## Plasma lipid species in mice bearing WM3000 human melanoma xenografts on a control diet

This is plasma from immunocompromised mice with tumours derived from WM3000, an NRAS-mutant human melanoma line, kept on a standard control diet. It is the reference for mice switched to ketogenic diets once the tumours were established. A targeted mass spectrometry panel quantified cholesteryl esters, glycerophospholipids, sphingolipids and glycerides.

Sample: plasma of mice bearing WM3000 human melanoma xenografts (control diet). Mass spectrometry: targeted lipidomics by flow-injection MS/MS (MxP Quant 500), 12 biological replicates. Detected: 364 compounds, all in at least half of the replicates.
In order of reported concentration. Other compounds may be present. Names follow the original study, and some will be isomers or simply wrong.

| rank | name | detected in |
| --- | --- | --- |
| 1 | CE 20:4 | 12/12 |
| 2 | CE 18:2 | 12/12 |
| 3 | PC 34:1 | 12/12 |
| 4 | TG 18:1_34:1 | 12/12 |
| 5 | LPC 16:0 | 12/12 |
| 6 | PC 34:2 | 12/12 |
| 7 | PC 36:2 | 12/12 |
| 8 | PC 36:4 | 12/12 |
| 9 | TG 16:0_36:2 | 12/12 |
| 10 | CE 22:6 | 12/12 |
| 11 | CE 18:1 | 12/12 |
| 12 | TG 18:1_36:2 | 12/12 |
| 13 | LPC 18:1 | 12/12 |
| 14 | PC 38:4 | 12/12 |
| 15 | PC 36:3 | 12/12 |
| 16 | LPC 18:0 | 12/12 |
| 17 | LPC 18:2 | 12/12 |
| 18 | PC 38:6 | 12/12 |
| 19 | TG 18:1_34:2 | 12/12 |
| 20 | PC 38:5 | 12/12 |
| 21 | LPC 20:4 | 12/12 |
| 22 | CE 20:3 | 12/12 |
| 23 | PC 36:1 | 12/12 |
| 24 | TG 16:0_34:1 | 12/12 |
| 25 | PC 38:3 | 12/12 |
| 26 | CE 16:1 | 12/12 |
| 27 | TG 16:0_36:3 | 12/12 |
| 28 | CE 16:0 | 12/12 |
| 29 | PC 40:6 | 12/12 |
| 30 | TG 16:0_34:2 | 12/12 |
| 31 | TG 18:2_34:1 | 12/12 |
| 32 | TG 18:1_36:1 | 12/12 |
| 33 | TG 18:1_32:1 | 12/12 |
| 34 | SM 18:1;O2/16:0 | 12/12 |
| 35 | TG 18:1_36:3 | 12/12 |
| 36 | TG 16:1_34:1 | 12/12 |
| 37 | TG 18:1_32:0 | 12/12 |
| 38 | TG 16:1_36:2 | 12/12 |
| 39 | LPC 20:3 | 12/12 |
| 40 | PC 40:5 | 12/12 |
| 41 | CE 20:5 | 12/12 |
| 42 | CE 22:5 | 12/12 |
| 43 | TG 18:2_36:2 | 12/12 |
| 44 | SM 18:1;O2/24:1 | 12/12 |
| 45 | CE 18:3 | 12/12 |
| 46 | PC 32:0 | 12/12 |
| 47 | TG 16:1_34:2 | 12/12 |
| 48 | TG 18:0_36:2 | 12/12 |
| 49 | PC 32:1 | 12/12 |
| 50 | TG 18:2_34:2 | 12/12 |
| 51 | LPC 16:1 | 12/12 |
| 52 | TG 16:0_32:1 | 12/12 |
| 53 | TG 20:3_34:1 | 12/12 |
| 54 | PC O-36:1 | 12/12 |
| 55 | TG 16:0_38:2 | 12/12 |
| 56 | PC O-36:2 | 12/12 |
| 57 | PC O-34:1 | 12/12 |
| 58 | TG 16:0_34:0 | 12/12 |
| 59 | TG 20:1_34:1 | 12/12 |
| 60 | TG 18:1_34:3 | 12/12 |
| 61 | PC O-38:4 | 12/12 |
| 62 | DG 18:1_18:1 | 12/12 |
| 63 | PC 34:3 | 12/12 |
| 64 | TG 18:2_36:1 | 12/12 |
| 65 | TG 16:1_36:3 | 12/12 |
| 66 | SM 18:1;O2/24:0 | 12/12 |
| 67 | SM 18:1;O2/18:0 | 12/12 |
| 68 | TG 18:2_34:0 | 12/12 |
| 69 | TG 16:0_34:3 | 12/12 |
| 70 | TG 18:2_32:0 | 12/12 |
| 71 | PC O-38:5 | 12/12 |
| 72 | TG 18:1_36:4 | 12/12 |
| 73 | TG 16:1_36:1 | 12/12 |
| 74 | TG 16:0_32:0 | 12/12 |
| 75 | TG 20:4_34:1 | 12/12 |
| 76 | TG 14:0_36:2 | 12/12 |
| 77 | TG 18:1_33:1 | 12/12 |
| 78 | TG 18:2_36:3 | 12/12 |
| 79 | TG 18:2_32:1 | 12/12 |
| 80 | PC O-38:2 | 12/12 |
| 81 | TG 16:0_36:4 | 12/12 |
| 82 | TG 18:1_35:2 | 12/12 |
| 83 | TG 18:1_32:2 | 12/12 |
| 84 | PC 36:5 | 12/12 |
| 85 | HexCer 18:1;O2/24:1 | 12/12 |
| 86 | TG 16:0_38:3 | 12/12 |
| 87 | TG 18:0_36:3 | 12/12 |
| 88 | PC O-36:4 | 12/12 |
| 89 | HexCer 18:1;O2/22:0 | 12/12 |
| 90 | PC O-38:3 | 12/12 |
| 91 | TG 18:0_34:2 | 12/12 |
| 92 | DG 18:1_18:2 | 12/12 |
| 93 | LPC 17:0 | 12/12 |
| 94 | TG 20:2_34:1 | 12/12 |
| 95 | TG 16:1_32:1 | 12/12 |
| 96 | TG 16:1_34:0 | 12/12 |
| 97 | TG 22:5_34:1 | 12/12 |
| 98 | TG 14:0_34:1 | 12/12 |
| 99 | SM 18:1;O2/16:1 | 12/12 |
| 100 | TG 18:1_30:0 | 12/12 |
| 101 | TG 16:0_35:2 | 12/12 |
| 102 | TG 20:4_36:2 | 12/12 |
| 103 | TG 18:1_38:5 | 12/12 |
| 104 | TG 22:6_34:1 | 12/12 |
| 105 | TG 16:0_38:4 | 12/12 |
| 106 | SM 18:1;O2/14:1;O | 12/12 |
| 107 | TG 18:1_36:0 | 12/12 |
| 108 | PC 40:4 | 12/12 |
| 109 | TG 17:1_34:1 | 12/12 |
| 110 | PC O-40:6 | 12/12 |
| 111 | PC O-40:4 | 12/12 |
| 112 | PC O-40:1 | 12/12 |
| 113 | TG 16:1_32:0 | 12/12 |
| 114 | TG 20:3_34:2 | 12/12 |
| 115 | TG 20:1_34:2 | 12/12 |
| 116 | TG 16:0_32:2 | 12/12 |
| 117 | PC O-40:5 | 12/12 |
| 118 | PC O-38:1 | 12/12 |
| 119 | SM 18:1;O2/22:1;O | 12/12 |
| 120 | TG 18:3_34:1 | 12/12 |
| 121 | TG 17:0_34:1 | 12/12 |
| 122 | PC O-36:3 | 12/12 |
| 123 | TG 18:1_30:1 | 12/12 |
| 124 | HexCer 18:1;O2/16:0 | 12/12 |
| 125 | PC O-34:2 | 12/12 |
| 126 | PC O-36:5 | 12/12 |
| 127 | TG 16:0_38:1 | 12/12 |
| 128 | PC O-38:0 | 12/12 |
| 129 | SM 18:1;O2/22:2;O | 12/12 |
| 130 | TG 18:1_38:6 | 12/12 |
| 131 | PC O-38:6 | 12/12 |
| 132 | TG 16:0_38:5 | 12/12 |
| 133 | SM 18:1;O2/18:1 | 12/12 |
| 134 | TG 20:4_34:2 | 12/12 |
| 135 | TG 16:0_35:1 | 12/12 |
| 136 | DG 17:0_18:1 | 12/12 |
| 137 | TG 18:2_36:4 | 12/12 |
| 138 | TG 18:0_32:0 | 12/12 |
| 139 | PC 38:0 | 12/12 |
| 140 | HexCer 18:1;O2/23:0 | 12/12 |
| 141 | TG 14:0_34:2 | 12/12 |
| 142 | TG 18:0_36:4 | 12/12 |
| 143 | PC O-42:3 | 12/12 |
| 144 | TG 20:3_36:3 | 12/12 |
| 145 | TG 20:1_34:0 | 12/12 |
| 146 | TG 18:1_33:0 | 12/12 |
| 147 | TG 18:0_32:1 | 12/12 |
| 148 | TG 20:2_34:2 | 12/12 |
| 149 | TG 20:1_32:1 | 12/12 |
| 150 | PC O-42:0 | 12/12 |
| 151 | TG 16:0_33:1 | 12/12 |
| 152 | Cer 18:1;O2/24:1 | 12/12 |
| 153 | TG 14:0_36:3 | 12/12 |
| 154 | PC O-42:2 | 12/12 |
| 155 | PC O-40:3 | 12/12 |
| 156 | TG 14:0_36:1 | 12/12 |
| 157 | TG 22:5_34:2 | 12/12 |
| 158 | TG 20:3_34:0 | 12/12 |
| 159 | TG 18:3_36:2 | 12/12 |
| 160 | PC 30:0 | 12/12 |
| 161 | TG 16:0_40:6 | 12/12 |
| 162 | TG 18:2_36:0 | 12/12 |
| 163 | HexCer 18:1;O2/20:0 | 12/12 |
| 164 | TG 17:1_34:2 | 12/12 |
| 165 | TG 16:1_38:3 | 12/12 |
| 166 | TG 18:1_33:2 | 12/12 |
| 167 | TG 20:4_36:3 | 12/12 |
| 168 | TG 22:6_32:0 | 12/12 |
| 169 | TG 16:1_34:3 | 12/12 |
| 170 | TG 16:0_40:7 | 12/12 |
| 171 | TG 17:0_34:2 | 12/12 |
| 172 | TG 18:1_31:0 | 12/12 |
| 173 | TG 20:4_34:0 | 12/12 |
| 174 | TG 18:1_36:5 | 12/12 |
| 175 | TG 22:6_34:2 | 12/12 |
| 176 | TG 20:1_32:0 | 12/12 |
| 177 | TG 20:0_34:1 | 12/12 |
| 178 | TG 18:1_38:7 | 12/12 |
| 179 | TG 17:2_36:4 | 12/12 |
| 180 | PC O-36:0 | 12/12 |
| 181 | HexCer 18:1;O2/24:0 | 12/12 |
| 182 | PC O-34:0 | 12/12 |
| 183 | TG 18:2_34:3 | 12/12 |
| 184 | PC 32:2 | 12/12 |
| 185 | TG 20:3_32:1 | 12/12 |
| 186 | PC 40:3 | 12/12 |
| 187 | SM 18:1;O2/16:1;O | 12/12 |
| 188 | TG 17:0_36:3 | 12/12 |
| 189 | PC 42:6 | 12/12 |
| 190 | PC O-32:1 | 12/12 |
| 191 | TG 16:1_32:2 | 12/12 |
| 192 | TG 16:1_38:4 | 12/12 |
| 193 | TG 16:0_38:6 | 12/12 |
| 194 | HexCer 18:1;O2/18:0 | 12/12 |
| 195 | TG 18:2_30:0 | 12/12 |
| 196 | TG 18:0_38:6 | 12/12 |
| 197 | TG 20:3_36:4 | 12/12 |
| 198 | TG 18:2_33:1 | 12/12 |
| 199 | TG 20:4_32:0 | 12/12 |
| 200 | TG 18:2_35:1 | 12/12 |
| 201 | PC O-42:1 | 12/12 |
| 202 | TG 16:1_36:4 | 12/12 |
| 203 | TG 14:0_34:0 | 12/12 |
| 204 | TG 18:2_38:4 | 12/12 |
| 205 | TG 18:2_32:2 | 12/12 |
| 206 | TG 16:0_37:3 | 12/12 |
| 207 | TG 18:1_35:3 | 12/12 |
| 208 | TG 18:0_34:3 | 12/12 |
| 209 | TG 18:3_34:2 | 12/12 |
| 210 | TG 20:3_32:0 | 12/12 |
| 211 | PC O-40:2 | 12/12 |
| 212 | TG 20:2_32:1 | 12/12 |
| 213 | TG 20:4_32:1 | 12/12 |
| 214 | TG 16:0_33:2 | 12/12 |
| 215 | TG 17:1_36:3 | 12/12 |
| 216 | TG 18:2_35:2 | 12/12 |
| 217 | TG 22:6_32:1 | 12/12 |
| 218 | LPC 24:0 | 12/12 |
| 219 | TG 16:0_35:3 | 12/12 |
| 220 | TG 17:1_32:1 | 12/12 |
| 221 | Cer 18:1;O2/22:0 | 12/12 |
| 222 | PC 34:4 | 12/12 |
| 223 | PC 28:1 | 12/12 |
| 224 | Cer 18:1;O2/24:0 | 12/12 |
| 225 | TG 18:2_38:5 | 12/12 |
| 226 | Cer 18:1;O2/23:0 | 12/12 |
| 227 | TG 22:5_32:1 | 12/12 |
| 228 | TG 18:0_30:0 | 12/12 |
| 229 | TG 22:5_32:0 | 12/12 |
| 230 | TG 16:0_38:7 | 12/12 |
| 231 | TG 20:1_32:2 | 12/12 |
| 232 | TG 17:2_36:2 | 12/12 |
| 233 | TG 17:2_38:5 | 12/12 |
| 234 | TG 18:0_32:2 | 12/12 |
| 235 | TG 18:1_34:4 | 12/12 |
| 236 | TG 16:1_38:5 | 12/12 |
| 237 | PC O-34:3 | 12/12 |
| 238 | TG 20:2_32:0 | 12/12 |
| 239 | TG 16:0_36:5 | 12/12 |
| 240 | TG 18:2_33:0 | 12/12 |
| 241 | TG 18:3_38:5 | 12/12 |
| 242 | TG 18:3_36:1 | 12/12 |
| 243 | TG 18:0_38:7 | 12/12 |
| 244 | Cer 18:1;O2/16:0 | 12/12 |
| 245 | TG 17:2_36:3 | 12/12 |
| 246 | TG 18:0_36:5 | 12/12 |
| 247 | TG 18:3_34:0 | 12/12 |
| 248 | TG 20:5_34:1 | 12/12 |
| 249 | TG 16:0_40:8 | 12/12 |
| 250 | TG 18:2_30:1 | 12/12 |
| 251 | TG 18:1_28:1 | 12/12 |
| 252 | TG 18:3_36:4 | 12/12 |
| 253 | TG 18:3_38:6 | 12/12 |
| 254 | Cer 18:1;O2/18:0 | 12/12 |
| 255 | TG 18:1_30:2 | 12/12 |
| 256 | PC 40:2 | 12/12 |
| 257 | TG 17:0_36:4 | 12/12 |
| 258 | TG 20:3_34:3 | 12/12 |
| 259 | TG 18:3_36:3 | 12/12 |
| 260 | PC O-32:2 | 12/12 |
| 261 | TG 17:0_32:1 | 12/12 |
| 262 | TG 20:1_26:1 | 12/12 |
| 263 | PC 42:5 | 12/12 |
| 264 | TG 16:0_28:1 | 12/12 |
| 265 | TG 20:4_36:4 | 12/12 |
| 266 | SM 18:1;O2/24:1;O | 12/12 |
| 267 | TG 22:4_34:2 | 12/12 |
| 268 | TG 18:3_32:0 | 12/12 |
| 269 | TG 20:5_36:2 | 12/12 |
| 270 | TG 16:0_30:2 | 12/12 |
| 271 | TG 17:2_34:3 | 12/12 |
| 272 | TG 20:1_30:1 | 12/12 |
| 273 | TG 18:1_26:0 | 12/12 |
| 274 | Hex2Cer 18:1;O2/16:0 | 12/12 |
| 275 | PC 36:6 | 12/12 |
| 276 | TG 14:0_35:1 | 12/12 |
| 277 | TG 18:0_30:1 | 12/12 |
| 278 | LPC 28:0 | 12/12 |
| 279 | TG 18:1_32:3 | 12/12 |
| 280 | TG 14:0_32:2 | 12/12 |
| 281 | TG 16:0_34:4 | 12/12 |
| 282 | LPC 28:1 | 12/12 |
| 283 | LPC 26:0 | 12/12 |
| 284 | TG 16:1_28:0 | 11/12 |
| 285 | TG 18:3_32:1 | 12/12 |
| 286 | TG 18:2_38:6 | 12/12 |
| 287 | TG 14:0_36:4 | 12/12 |
| 288 | Hex3Cer 18:1;O2/16:0 | 12/12 |
| 289 | TG 20:3_32:2 | 12/12 |
| 290 | TG 14:0_38:4 | 12/12 |
| 291 | TG 20:1_32:3 | 12/12 |
| 292 | PC 42:4 | 12/12 |
| 293 | TG 14:0_35:2 | 12/12 |
| 294 | LPC 26:1 | 12/12 |
| 295 | TG 17:1_34:3 | 12/12 |
| 296 | TG 20:2_34:3 | 12/12 |
| 297 | TG 14:0_38:5 | 12/12 |
| 298 | Cer 18:0;O2/24:1 | 12/12 |
| 299 | TG 17:2_34:2 | 12/12 |
| 300 | PC O-44:5 | 12/12 |
| 301 | Hex2Cer 18:1;O2/24:1 | 12/12 |
| 302 | PC O-44:4 | 12/12 |
| 303 | TG 20:3_36:5 | 12/12 |
| 304 | TG 22:5_34:3 | 12/12 |
| 305 | TG 16:0_32:3 | 12/12 |
| 306 | TG 17:2_38:6 | 12/12 |
| 307 | TG 17:1_36:4 | 12/12 |
| 308 | TG 18:1_36:6 | 12/12 |
| 309 | TG 18:2_28:0 | 12/12 |
| 310 | TG 20:4_34:3 | 12/12 |
| 311 | TG 18:2_33:2 | 12/12 |
| 312 | Cer 18:1;O2/25:0 | 12/12 |
| 313 | Cer 18:1;O2/20:0 | 12/12 |
| 314 | PC 42:2 | 12/12 |
| 315 | TG 18:2_36:5 | 12/12 |
| 316 | PC O-30:0 | 12/12 |
| 317 | Hex2Cer 18:1;O2/22:0 | 12/12 |
| 318 | PC 42:0 | 12/12 |
| 319 | PC O-42:4 | 12/12 |
| 320 | PC O-44:3 | 12/12 |
| 321 | Hex3Cer 18:1;O2/24:1 | 12/12 |
| 322 | TG 20:5_36:3 | 12/12 |
| 323 | PC 42:1 | 12/12 |
| 324 | PC O-44:6 | 12/12 |
| 325 | TG 16:0_36:6 | 12/12 |
| 326 | PC 32:3 | 12/12 |
| 327 | TG 20:5_34:2 | 12/12 |
| 328 | Hex2Cer 18:1;O2/18:0 | 12/12 |
| 329 | TG 20:0_32:3 | 12/12 |
| 330 | TG 17:0_34:3 | 12/12 |
| 331 | TG 20:4_36:5 | 12/12 |
| 332 | TG 22:6_34:3 | 12/12 |
| 333 | TG 20:4_30:0 | 12/12 |
| 334 | TG 20:4_32:2 | 12/12 |
| 335 | SM 18:1;O2/20:2 | 12/12 |
| 336 | Cer 18:0;O2/22:0 | 12/12 |
| 337 | TG 16:1_36:5 | 12/12 |
| 338 | TG 22:4_32:0 | 12/12 |
| 339 | TG 17:1_36:5 | 12/12 |
| 340 | Hex2Cer 18:1;O2/20:0 | 12/12 |
| 341 | TG 18:1_33:3 | 12/12 |
| 342 | PC O-30:2 | 12/12 |
| 343 | SM 18:1;O2/26:1 | 12/12 |
| 344 | Hex2Cer 18:1;O2/24:0 | 12/12 |
| 345 | TG 20:5_34:0 | 12/12 |
| 346 | TG 18:2_35:3 | 12/12 |
| 347 | PC 24:0 | 12/12 |
| 348 | TG 18:3_34:3 | 12/12 |
| 349 | Cer 18:2;O2/24:1 | 12/12 |
| 350 | TG 18:3_30:0 | 12/12 |
| 351 | HexCer 18:1;O2/18:1 | 12/12 |
| 352 | TG 18:2_34:4 | 12/12 |
| 353 | SM 18:1;O2/26:0 | 12/12 |
| 354 | Hex3Cer 18:1;O2/18:0 | 12/12 |
| 355 | HexCer 18:1;O2/26:1 | 12/12 |
| 356 | Cer 18:2;O2/22:0 | 12/12 |
| 357 | TG 20:0_32:4 | 12/12 |
| 358 | Cer 18:2;O2/24:0 | 12/12 |
| 359 | Hex3Cer 18:1;O2/26:1 | 12/12 |
| 360 | Cer 18:2;O2/23:0 | 12/12 |
| 361 | Hex3Cer 18:1;O2/22:0 | 12/12 |
| 362 | TG 17:1_38:5 | 12/12 |
| 363 | TG 17:1_38:6 | 12/12 |
| 364 | Hex3Cer 18:1;O2/20:0 | 12/12 |

CE 20:4 is the most abundant species measured, ahead of CE 18:2, PC 34:1 and TG 18:1_34:1, a pattern typical of mouse lipoproteins. Circulating lysophosphatidylcholines such as LPC 16:0 also rank high.